# Mus musculus Interleukin-2 receptor subunit alpha (Il2ra)

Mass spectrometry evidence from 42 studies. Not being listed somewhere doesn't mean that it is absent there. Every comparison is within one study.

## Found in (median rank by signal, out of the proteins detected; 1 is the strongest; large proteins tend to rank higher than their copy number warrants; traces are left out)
- cytotoxic T cells; no. 1000 of 6600 (5 studies, 730 to 1700)
- CD4+ T cells; no. 1200 of 7100 (5 studies, 860 to 4500)
- Th2 cells; no. 1400 of 7200 (2 studies, 750 to 2000)
- γδT17 cells; no. 1300 of 6100 (1 study)
- T-cell blasts; no. 1300 of 4100 (1 study)
- lymph node T cells; no. 2100 of 7000 (1 study)
- CD8+ T cells; no. 2100 of 6100 (10 studies, middle half 1100 to 2900)
- Th17 cells; no. 1800 of 4600 (2 studies, 1500 to 2000)
- induced regulatory T cells; no. 1700 of 3800 (1 study)
- T cells; no. 2300 of 6800 (2 studies, 1100 to 3600)
- activated CD4+ T cells; no. 2500 of 4600 (2 studies, 2200 to 2800)

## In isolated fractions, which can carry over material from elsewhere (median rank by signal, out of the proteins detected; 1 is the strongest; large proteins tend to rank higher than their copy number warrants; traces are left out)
- cytotoxic T cells, extracellular vesicles; no. 22 of 1500 (1 study)
- T-cell blasts, exosomes; no. 33 of 3100 (1 study)
- induced regulatory T cells, cell surface; no. 70 of 2400 (1 study)
- T-cell blasts, T-cell immunological synaptosomes; no. 130 of 3300 (1 study)
- cytotoxic T cells, culture medium; no. 240 of 1000 (1 study)

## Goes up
- LPS + IL-4 stimulation vs naive [primary B cells from mouse lymph nodes, activated in culture]: quantified only in LPS + IL-4 (n=3)
- rapamycin vs no rapamycin, both with anti-IgM + anti-CD40 + IL-4 [primary B cells from mouse lymph nodes, activated in culture]: 2.1× (n=3)
- activated vs naive [primary B cells from mouse lymph nodes]: quantified only in Activated control (n=3)
- LPS and IL-4 (24 h) vs naive [CD19+ B cells sorted from lymph nodes of adult C57BL/6 mice]: quantified only in LPS + IL-4 (n=3)
- anti-CD40 (40 h) vs naive [B cells purified from lymph nodes of adult C57BL/6 mice]: quantified only in CD40 (n=3)
- anti-CD40 + IL-4 (40 h) vs naive [B cells purified from lymph nodes of adult C57BL/6 mice]: quantified only in CD40 + IL-4 (n=3)
- anti-IgM (40 h) vs naive [B cells purified from lymph nodes of adult C57BL/6 mice]: quantified only in IgM (n=3)
- anti-IgM + anti-CD40 (40 h) vs naive [B cells purified from lymph nodes of adult C57BL/6 mice]: quantified only in IgM + CD40 (n=3); this study has 2 more such comparisons
- CD3/CD28 activation for 24 h vs non-stimulated, empty vector [primary CD4+ T cells from mice transduced with an empty vector]: 2.1× (n=4)
- CD3/CD28 activation for 48 h vs non-stimulated, empty vector [primary CD4+ T cells from mice transduced with an empty vector]: 4.2× (n=4)
- CpG ODN 1668 vs vehicle control [CD8+ T cells from mouse spleen expanded ex vivo]: 4.7× (n=5)
- CD3/CD28 stimulation for 48 h vs not stimulated, Foxk1 knockout [CD8+ T cells from wild-type mice]: quantified only in KO 48 h (n=4)
- 24 h activation with anti-CD3/CD28 vs resting, young mice [naive CD4+ T cells purified from spleens of mice]: quantified only in young activated (n=3)
- fluvastatin pre-treatment vs none, both LPS + IL-4 in cholesterol-free medium [splenic B cells from adult C57BL/6J mice]: 1.7× (n=4)
- hypoxia vs normoxia, wild type [murine T cells]: 1.6× (n=4)
- IL-1β and IL-23 (psoriatic) vs IL-7 alone (homeostatic) [in vitro-expanded IL-17-producing γδ T cells from mouse lymph nodes]: 2.5× (n=12)

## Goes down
- TLR9 ligand added vs none, in wild-type B cells stimulated with anti-IgM and anti-CD40 [splenic CD23+ B cells from mice, purified and stimulated in vitro]: 1.5× (n=4)
- TLR9 ligand added vs none, in Rock1 knockout B cells stimulated with anti-IgM and anti-CD40 [splenic CD23+ B cells from mice, purified and stimulated in vitro]: 1.6× (n=4)
- midostaurin (100 nM, 24 h) vs untreated [subcellular fractions of mouse Ba/F3 cells expressing FLT3-ITD in the juxtamembrane domain]: quantified only in JMD F2 untreated (n=3)
- Compound 27 Elovl1 inhibitor (7 days) vs vehicle [membrane fraction of bone marrow cells from INR leukemic mice co-cultured with bone marrow endothelial cells]: 2.5× (n=3)
- FOXK1 overexpression vs empty vector, non-stimulated [primary CD4+ T cells from mice transduced with a Foxk1 vector vs primary CD4+ T cells from mice transduced with an empty vector]: 1.6× (n=4)
- PD184352 (2 uM) vs no inhibitor, both GP33-stimulated for 24 h [CD8 T cells sorted from lymph nodes of P14 TCR-transgenic mice after in vitro peptide stimulation]: 5.1× (n=3)
- Tmed10 knockout vs non-targeting control sgRNA [anti-CD3-activated CD8 T cells from spleens of OT-I/Cas9 mice, expanded in culture]: 1.7× (n=6)
- Dot1l knockout vs wild type [mouse CD8 T cells activated and expanded in culture for 8 days]: 2× (n=4)
- SGC-0946 vs DMSO [mouse CD8 T cells activated and expanded in culture for 8 days]: 1.8× (n=4)
- Slc6a6 (TauT) knockout vs wild type [Lin-negative leukemia stem cells sorted from spleens of leukemic mice]: 6.5× (n=5)

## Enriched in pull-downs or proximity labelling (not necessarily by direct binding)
- CD5-OST pull-down vs wild-type control pull-down, anti-CD3 and anti-CD4 stimulation for 120 s [Strep-Tactin pull-downs from short-term expanded primary CD4+ T cells of mice]: quantified only in CD5 120 s (n=3)

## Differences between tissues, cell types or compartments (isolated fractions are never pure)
- TIS vs parental cell lysate [Mus musculus T-cell blasts]: 40× higher (n=3)
- exosomes vs parental cell lysate [Mus musculus T-cell blasts]: 190× higher (n=3)
- TIS vs parental cell lysate [Mus musculus T-cell blasts]: 29× higher (n=3)
- exosomes vs parental cell lysate [Mus musculus T-cell blasts]: 55× higher (n=3)